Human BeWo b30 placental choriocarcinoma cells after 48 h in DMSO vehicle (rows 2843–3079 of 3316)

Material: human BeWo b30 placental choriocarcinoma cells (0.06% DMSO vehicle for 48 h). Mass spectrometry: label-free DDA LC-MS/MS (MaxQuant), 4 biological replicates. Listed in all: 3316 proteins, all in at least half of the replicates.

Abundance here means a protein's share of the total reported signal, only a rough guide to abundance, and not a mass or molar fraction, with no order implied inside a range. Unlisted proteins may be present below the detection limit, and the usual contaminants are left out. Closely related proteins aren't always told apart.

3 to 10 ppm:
gene,accession,protein
AARSD1,Q9BTE6,Alanyl-tRNA editing protein Aarsd1
ABHD14B,Q96IU4,Putative protein-lysine deacylase ABHD14B
ABRAXAS2,Q15018,BRISC complex subunit Abraxas 2
ACTBL2,Q562R1,Beta-actin-like protein 2
AIFM1,O95831,"Apoptosis-inducing factor 1, mitochondrial"
AJUBA,Q96IF1,LIM domain-containing protein ajuba
ALAD,P13716,Delta-aminolevulinic acid dehydratase
AMOTL2,Q9Y2J4,Angiomotin-like protein 2
ANKRD20A3P,Q5VUR7,Putative ankyrin repeat domain-containing protein 20A3
ANKRD35,Q8N283,Ankyrin repeat domain-containing protein 35
APC,P25054,Adenomatous polyposis coli protein
ARF6,P62330,ADP-ribosylation factor 6
ARFGEF1,Q9Y6D6,Brefeldin A-inhibited guanine nucleotide-exchange protein 1
ARHGEF2,Q92974,Rho guanine nucleotide exchange factor 2
ARK2N,Q96B23,Protein ARK2N
ARL6IP5,O75915,PRA1 family protein 3
ARPC1A,Q92747,Actin-related protein 2/3 complex subunit 1A
ASH2L,Q9UBL3,Set1/Ash2 histone methyltransferase complex subunit ASH2
ASNS,P08243,Asparagine synthetase [glutamine-hydrolyzing]
ATF2,P15336,Cyclic AMP-dependent transcription factor ATF-2
ATP6V1C2,Q8NEY4,V-type proton ATPase subunit C 2
ATPAF1,Q5TC12,ATP synthase mitochondrial F1 complex assembly factor 1
ATXN3,P54252,Ataxin-3
B4GALT1,P15291,"Beta-1,4-galactosyltransferase 1"
BET1L,Q9NYM9,BET1-like protein
BIN2,Q9UBW5,Bridging integrator 2
BNIP3,Q12983,BCL2/adenovirus E1B 19 kDa protein-interacting protein 3
BORCS6,Q96GS4,BLOC-1-related complex subunit 6
BPNT1,O95861,"3'(2'),5'-bisphosphate nucleotidase 1"
BRMS1L,Q5PSV4,Breast cancer metastasis-suppressor 1-like protein
BUB1B,O60566,Mitotic checkpoint serine/threonine-protein kinase BUB1 beta
C1orf50,Q9BV19,Uncharacterized protein C1orf50
C1orf52,Q8N6N3,UPF0690 protein C1orf52
CAB39,Q9Y376,Calcium-binding protein 39
CACTIN,Q8WUQ7,Splicing factor Cactin
CC2D1A,Q6P1N0,Coiled-coil and C2 domain-containing protein 1A
CCDC18,Q5T9S5,Coiled-coil domain-containing protein 18
CCDC25,Q86WR0,Coiled-coil domain-containing protein 25
CDC42BPB,Q9Y5S2,Serine/threonine-protein kinase MRCK beta
CDC73,Q6P1J9,Parafibromin
CENPC,Q03188,Centromere protein C
CENPK,Q9BS16,Centromere protein K
CENPU,Q71F23,Centromere protein U
CHCHD6,Q9BRQ6,MICOS complex subunit MIC25
CHD1,O14646,Chromodomain-helicase-DNA-binding protein 1
CHD8,Q9HCK8,Chromodomain-helicase-DNA-binding protein 8
CHMP2B,Q9UQN3,Charged multivesicular body protein 2b
CHMP6,Q96FZ7,Charged multivesicular body protein 6
CIAO2A,Q9H5X1,Cytosolic iron-sulfur assembly component 2A
CLIP2,Q9UDT6,CAP-Gly domain-containing linker protein 2
CNOT7,Q9UIV1,CCR4-NOT transcription complex subunit 7
CNTRL,Q7Z7A1,Centriolin
COBL,O75128,Protein cordon-bleu
COL21A1,Q96P44,Collagen alpha-1(XXI) chain
COL3A1,P02461,Collagen alpha-1(III) chain
COMMD1,Q8N668,COMM domain-containing protein 1
COMMD10,Q9Y6G5,COMM domain-containing protein 10
COPB2,P35606,Coatomer subunit beta'
COPS3,Q9UNS2,COP9 signalosome complex subunit 3
CPA4,Q9UI42,Carboxypeptidase A4
CRACDL,Q6NV74,CRACD-like protein
CREM,Q03060,cAMP-responsive element modulator
CRIP2,P52943,Cysteine-rich protein 2
CUL4B,Q13620,Cullin-4B
CXXC1,Q9P0U4,CXXC-type zinc finger protein 1
CYB5R1,Q9UHQ9,NADH-cytochrome b5 reductase 1
DAPK3,O43293,Death-associated protein kinase 3
DAXX,Q9UER7,Death domain-associated protein 6
DDX41,Q9UJV9,Probable ATP-dependent RNA helicase DDX41
DHX29,Q7Z478,ATP-dependent RNA helicase DHX29
DMAP1,Q9NPF5,DNA methyltransferase 1-associated protein 1
DNAJB9,Q9UBS3,DnaJ homolog subfamily B member 9
DNAJC1,Q96KC8,DnaJ homolog subfamily C member 1
DTD1,Q8TEA8,D-aminoacyl-tRNA deacylase 1
DTNBP1,Q96EV8,Dysbindin
ECHDC1,Q9NTX5,Ethylmalonyl-CoA decarboxylase
EDEM3,Q9BZQ6,ER degradation-enhancing alpha-mannosidase-like protein 3
EIF3H,O15372,Eukaryotic translation initiation factor 3 subunit H
ELL,P55199,RNA polymerase II elongation factor ELL
ENDOD1,O94919,Endonuclease domain-containing 1 protein
ERBIN,Q96RT1,Erbin
ERCC6,Q03468,DNA excision repair protein ERCC-6
ERGIC3,Q9Y282,Endoplasmic reticulum-Golgi intermediate compartment protein 3
FAH,P16930,Fumarylacetoacetase
FIGNL2,A6NMB9,Fidgetin-like protein 2
FRMD4A,Q9P2Q2,FERM domain-containing protein 4A
GALM,Q96C23,Galactose mutarotase
GATB,O75879,"Glutamyl-tRNA(Gln) amidotransferase subunit B, mitochondrial"
GINS1,Q14691,DNA replication complex GINS protein PSF1
GIPC1,O14908,PDZ domain-containing protein GIPC1
GLB1,P16278,Beta-galactosidase
GMEB2,Q9UKD1,Glucocorticoid modulatory element-binding protein 2
GPX1,P07203,Glutathione peroxidase 1
GPX8,Q8TED1,Probable glutathione peroxidase 8
GSN,Y-FGCZCont00150,
GSTM2,P28161,Glutathione S-transferase Mu 2
GTF2E2,P29084,Transcription initiation factor IIE subunit beta
GTF2H5,Q6ZYL4,General transcription factor IIH subunit 5
GTPBP3,Q969Y2,"5-taurinomethyluridine-[tRNA] synthase subunit GTPB3, mitochondrial"
HABP4,Q5JVS0,Intracellular hyaluronan-binding protein 4
HADH,Q16836,"Hydroxyacyl-coenzyme A dehydrogenase, mitochondrial"
HADHA,P40939,"Trifunctional enzyme subunit alpha, mitochondrial"
HAUS8,Q9BT25,HAUS augmin-like complex subunit 8
HDAC4,P56524,Histone deacetylase 4
HECTD1,Q9ULT8,E3 ubiquitin-protein ligase HECTD1
HEMK2,Q9Y5N5,Methyltransferase HEMK2
HSF1,Q00613,Heat shock factor protein 1
HYDIN,Q4G0P3,Hydrocephalus-inducing protein homolog
IARS1,P41252,"Isoleucine--tRNA ligase, cytoplasmic"
JADE3,Q92613,Protein Jade-3
KAT8,Q9H7Z6,Histone acetyltransferase KAT8
KDM1A,O60341,Lysine-specific histone demethylase 1A
KIDINS220,Q9ULH0,Kinase D-interacting substrate of 220 kDa
KIF11,P52732,Kinesin-like protein KIF11
KLF16,Q9BXK1,Krueppel-like factor 16
KNL1,Q8NG31,Outer kinetochore KNL1 complex subunit KNL1
KRR1,Q13601,KRR1 small subunit processome component homolog
KXD1,Q9BQD3,KxDL motif-containing protein 1
L1TD1,Q5T7N2,LINE-1 type transposase domain-containing protein 1
LIN52,Q52LA3,Protein lin-52 homolog
LRCH4,O75427,Leucine-rich repeat and calponin homology domain-containing protein 4
MAGED2,Q9UNF1,Melanoma-associated antigen D2
MAIP1,Q8WWC4,"m-AAA protease-interacting protein 1, mitochondrial"
MAPK1,P28482,Mitogen-activated protein kinase 1
MASTL,Q96GX5,Serine/threonine-protein kinase greatwall
MBNL1,Q9NR56,Muscleblind-like protein 1
MCM5,P33992,DNA replication licensing factor MCM5
MED20,Q9H944,Mediator of RNA polymerase II transcription subunit 20
MERTK,Q12866,Tyrosine-protein kinase Mer
Mgu,P10746,Uroporphyrinogen-III synthase
MINK1,Q8N4C8,Misshapen-like kinase 1
MINPP1,Q9UNW1,Multiple inositol polyphosphate phosphatase 1
MKRN2,Q9H000,E3 ubiquitin-protein ligase makorin-2
MMRN2,Q9H8L6,Multimerin-2
MOCS2,O96033,Molybdopterin synthase sulfur carrier subunit
MOGS,Q13724,Mannosyl-oligosaccharide glucosidase
MRPS21,P82921,Small ribosomal subunit protein bS21m
MRPS9,P82933,Small ribosomal subunit protein uS9m
MSN,P26038,Moesin
MTA1,Q13330,Metastasis-associated protein MTA1
MTIF3,Q9H2K0,"Translation initiation factor IF-3, mitochondrial"
MVB12A,Q96EY5,Multivesicular body subunit 12A
MYDGF,Q969H8,Myeloid-derived growth factor
MYLK,Q15746,"Myosin light chain kinase, smooth muscle"
NAA20,P61599,N-alpha-acetyltransferase 20
NAGA,P17050,Alpha-N-acetylgalactosaminidase
NATD1,Q8N6N6,Protein NATD1
NCAPH2,Q6IBW4,Condensin-2 complex subunit H2
NDUFA10,O95299,"NADH dehydrogenase [ubiquinone] 1 alpha subcomplex subunit 10, mitochondrial"
NENF,Q9UMX5,Neudesin
NGRN,Q9NPE2,Neugrin
NIT1,Q86X76,Deaminated glutathione amidase
NMRAL1,Q9HBL8,NmrA-like family domain-containing protein 1
NOMO1,Q15155,BOS complex subunit NOMO1
NOTCH3,Q9UM47,Neurogenic locus notch homolog protein 3
NRDC,O43847,Nardilysin
NSF,P46459,Vesicle-fusing ATPase
OSBPL8,Q9BZF1,Oxysterol-binding protein-related protein 8
P3H3,Q8IVL6,Prolyl 3-hydroxylase 3
PAK4,O96013,Serine/threonine-protein kinase PAK 4
PALM2AKAP2,Q9Y2D5,PALM2-AKAP2 fusion protein
PALS2,Q9NZW5,Protein PALS2
PATJ,Q8NI35,InaD-like protein
PELP1,Q8IZL8,"Proline-, glutamic acid- and leucine-rich protein 1"
PGAM5,Q96HS1,"Serine/threonine-protein phosphatase PGAM5, mitochondrial"
PIK3C2A,O00443,Phosphatidylinositol 4-phosphate 3-kinase C2 domain-containing subunit alpha
PLD1,Q13393,Phospholipase D1
POLD2,P49005,DNA polymerase delta subunit 2
POLR1F,Q3B726,DNA-directed RNA polymerase I subunit RPA43
POLR3G,O15318,DNA-directed RNA polymerase III subunit RPC7
POR,P16435,NADPH--cytochrome P450 reductase
PPIC,P45877,Peptidyl-prolyl cis-trans isomerase C
PPP1R9A,Q9ULJ8,Neurabin-1
PSMB5,P28074,Proteasome subunit beta type-5
PSMD5,Q16401,26S proteasome non-ATPase regulatory subunit 5
PTBP3,O95758,Polypyrimidine tract-binding protein 3
PTER,Q96BW5,N-acetyltaurine hydrolase
PTPN14,Q15678,Tyrosine-protein phosphatase non-receptor type 14
PUF60,Q9UHX1,Poly(U)-binding-splicing factor PUF60
PWWP2A,Q96N64,PWWP domain-containing protein 2A
RAB11A,P62491,Ras-related protein Rab-11A
RABEP2,Q9H5N1,Rab GTPase-binding effector protein 2
RANGRF,Q9HD47,Ran guanine nucleotide release factor
RAP1A,P62834,Ras-related protein Rap-1A
RASSF2,P50749,Ras association domain-containing protein 2
RBM45,Q8IUH3,RNA-binding protein 45
RBM5,P52756,RNA-binding protein 5
RBM6,P78332,RNA-binding protein 6
RBMXL1,Q96E39,"RNA binding motif protein, X-linked-like-1"
RCOR3,Q9P2K3,REST corepressor 3
RGS10,O43665,Regulator of G-protein signaling 10
RIOK1,Q9BRS2,Serine/threonine-protein kinase RIO1
RIOX1,Q9H6W3,Ribosomal oxygenase 1
RNF220,Q5VTB9,E3 ubiquitin-protein ligase RNF220
RPL3,P39023,Large ribosomal subunit protein uL3
SAR1B,Q9Y6B6,Small COPII coat GTPase SAR1B
SCNM1,Q9BWG6,Sodium channel modifier 1
SDHAF4,Q5VUM1,"Succinate dehydrogenase assembly factor 4, mitochondrial"
SGO2,Q562F6,Shugoshin 2
SHC1,P29353,SHC-transforming protein 1
SIKE1,Q9BRV8,Suppressor of IKBKE 1
SLBP,Q14493,Histone RNA hairpin-binding protein
SLC39A10,Q9ULF5,Zinc transporter ZIP10
SPAST,Q9UBP0,Spastin
STX2,P32856,Syntaxin-2
SUCLA2,Q9P2R7,"Succinate--CoA ligase [ADP-forming] subunit beta, mitochondrial"
SUGP2,Q8IX01,SURP and G-patch domain-containing protein 2
TAF6,P49848,Transcription initiation factor TFIID subunit 6
TAF8,Q7Z7C8,Transcription initiation factor TFIID subunit 8
TARBP2,Q15633,RISC-loading complex subunit TARBP2
TBCD,Q9BTW9,Tubulin-specific chaperone D
TFDP1,Q14186,Transcription factor Dp-1
TMED8,Q6PL24,Protein TMED8
TMEM214,Q6NUQ4,Transmembrane protein 214
TMEM30A,Q9NV96,Cell cycle control protein 50A
TMEM9,Q9P0T7,Proton-transporting V-type ATPase complex assembly regulator TMEM9
TNIP1,Q15025,TNFAIP3-interacting protein 1
TP53BP2,Q13625,Apoptosis-stimulating of p53 protein 2
TUBB1,Y-FGCZCont00473,ENSEMBL:ENSBTAP00000025008 (Bos taurus) hypothetical protein
UBA3,Q8TBC4,NEDD8-activating enzyme E1 catalytic subunit
UBE2F,Q969M7,NEDD8-conjugating enzyme UBE2F
UCHL1,P09936,Ubiquitin carboxyl-terminal hydrolase isozyme L1
UGGT2,Q9NYU1,UDP-glucose:glycoprotein glucosyltransferase 2
UMPS,P11172,Uridine 5'-monophosphate synthase
UXS1,Q8NBZ7,UDP-glucuronic acid decarboxylase 1
VAT1,Q99536,Synaptic vesicle membrane protein VAT-1 homolog
VCAN,P13611,Versican core protein
VGLL4,Q14135,Transcription cofactor vestigial-like protein 4
VPS37A,Q8NEZ2,Vacuolar protein sorting-associated protein 37A
VTCN1,Q7Z7D3,V-set domain-containing T-cell activation inhibitor 1
WNK2,Q9Y3S1,Serine/threonine-protein kinase WNK2
XIAP,P98170,E3 ubiquitin-protein ligase XIAP
XPO1,O14980,Exportin-1
YJU2,Q9BW85,Splicing factor YJU2
ZC3H7A,Q8IWR0,Zinc finger CCCH domain-containing protein 7A
ZNF644,Q9H582,Zinc finger protein 644

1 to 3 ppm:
gene name,accession,protein name
UHRF1,Q96T88,E3 ubiquitin-protein ligase UHRF1